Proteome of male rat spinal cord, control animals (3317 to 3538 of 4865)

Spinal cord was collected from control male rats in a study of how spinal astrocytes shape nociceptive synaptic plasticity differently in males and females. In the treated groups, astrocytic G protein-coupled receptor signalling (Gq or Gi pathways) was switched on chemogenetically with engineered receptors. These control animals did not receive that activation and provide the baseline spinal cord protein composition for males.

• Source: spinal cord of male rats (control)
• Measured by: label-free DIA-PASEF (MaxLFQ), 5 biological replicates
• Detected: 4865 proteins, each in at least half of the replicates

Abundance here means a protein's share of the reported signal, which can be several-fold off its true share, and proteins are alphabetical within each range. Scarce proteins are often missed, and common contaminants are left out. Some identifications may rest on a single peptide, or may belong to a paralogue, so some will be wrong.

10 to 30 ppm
• A2m
• Abhd1
• Acbd4/Acbd5
• Acp3
• Acy3
• Adarb1
• Adcy2
• Adora1
• Afap1
• Aif1
• Akap1
• Akt2
• Alpl
• Amdhd2
• Anapc5
• Aox1
• Apoa4
• Appbp2
• Arrb2
• Aup1
• Bag1
• Banf1
• Bin2
• Brinp3
• Btd
• Bud31
• Ca4
• Cblb
• Ccdc43
• Cck
• Cd63
• Cd93
• Cdc27
• Cdh6
• Ciao3
• Clcn2
• Clcn5
• Clcn7
• Crp
• Cstf1
• Cstpp1
• Cux1
• Cwc27
• Cyp20a1
• Cyp2u1
• Dab1
• Dcun1d3
• Dcun1d5
• Ddo
• Dennd11
• Dnal1
• Dph6
• Ecel1
• Enpep
• Epb41l4b
• Fam136a
• Fbxo45
• Fcgrt
• Fem1b
• Fgfr1op2
• Fkbpl
• Flrt3
• Fn1
• Fstl1
• Gabrg1
• Gadd45gip1
• Gatc
• Ggh
• Gnl3
• Golph3l
• Gorasp1
• Grb14
• Grin2a
• Grin2d
• Grip1
• Grip2
• Grk6
• Grm4
• Hk2
• Homer3
• Hoxb8/Hoxc8
• Ift81
• Igf1r
• Igsf1
• Igsf9b
• Impa2
• Irf2bpl
• Itpr1
• Itpr3
• Jph4
• Kcnip4
• Keap1
• Kti12
• Lgals5/Lgals9
• Lhfpl4
• Lpcat2
• Lrfn2
• Lrrc41
• Lrrc8d
• Lypd1
• Lyrm1
• Man2a1
• Map3k12
• Mapk8ip2
• Mcf2l
• Mfsd3
• Mib2
• Mrgpra
• Mrpl14
• Myo10
• Myo5b
• Ncbp2
• Ndc1
• Neto2
• Niban1
• Nif3l1
• Npr2
• Nrp1
• Nsg2
• Ntrk1/Ntrk2/Ntrk3
• Nudt1
• Nudt18
• Nup210
• Nup62
• Nxf1
• Os9
• Paat
• Palld
• Pard3
• Pcdh8
• Pctp
• Pds5a/Pds5b
• Pdzd2
• Phkg2
• Phlpp1
• Pi4kb
• Pigw
• Pik3cb
• Pja2
• Pla2g6
• Plcd4
• Plpp1
• Polr1a
• Pom121
• Prp4k
• Psmb8
• Psmb9
• Ptbp3
• Ptpn5
• Pttg1ip
• Pxn
• Ramp1
• Rbm10
• Rbm5
• Rela
• Retreg2
• Rhbdf1
• Riox1
• Riox2
• Rnf34
• Rpap1
• Rpusd4
• Rraga
• Rrs1
• Rtn4rl2
• Scaf8
• Scly
• Scrn2
• Sdc3
• Selenok
• Serpina3l
• Shank2
• Sil1
• Slc12a7
• Slc25a15
• Slc27a2
• Slc30a7
• Slco3a1
• Smad1/Smad5
• Smarcd2
• Smg9
• Snn
• Snrk
• Specc1l
• Spred2
• Ss18l1
• Ston2
• Strada
• Stx17
• Sugp1
• Sult1d1
• Syndig1
• Synj2
• Synpo2
• Syt13
• Tanc1
• Tax1bp3
• Thoc5
• Timmdc1
• Tle3
• Tmem214
• Tmem63c
• Tmem67
• Tom1l1
• Trim23
• Tsc22d3
• Tsks
• Ugcg
• Vamp8
• Vma12
• Wdsub1
• Xab2
• Xkr4
• Xkr6
• Zbtb7a
• Zcrb1
• Zdhhc3
• Zdhhc5
• Zfand6
• Zhx2
• Znf18/Znf22/Znf354c
• Znf467